DNAJB12 Uncharacterized protein, Canis lupus

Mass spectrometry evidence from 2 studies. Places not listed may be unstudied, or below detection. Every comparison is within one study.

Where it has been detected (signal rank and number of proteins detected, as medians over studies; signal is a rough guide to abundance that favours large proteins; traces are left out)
* endothelial colony-forming cells	rank 4200 of 7200 (1 study)

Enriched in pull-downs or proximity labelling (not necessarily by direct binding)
* anti-GFP pull-downs from MDCK-C7 cells expressing tagged human claudins or GFP | claudin 10b pull-down vs GFP alone | 8.9× (n=4)
* anti-GFP pull-downs from MDCK-C7 cells expressing tagged human claudins or GFP | claudin 11 pull-down vs GFP alone | quantified only in Claudin 11 (n=4)
* anti-GFP pull-downs from MDCK-C7 cells expressing tagged human claudins or GFP | claudin 12 pull-down vs GFP alone | quantified only in Claudin 12 (n=4)
* anti-GFP pull-downs from MDCK-C7 cells expressing tagged human claudins or GFP | claudin 15 pull-down vs GFP alone | 3.5× (n=4); this study has 2 more such comparisons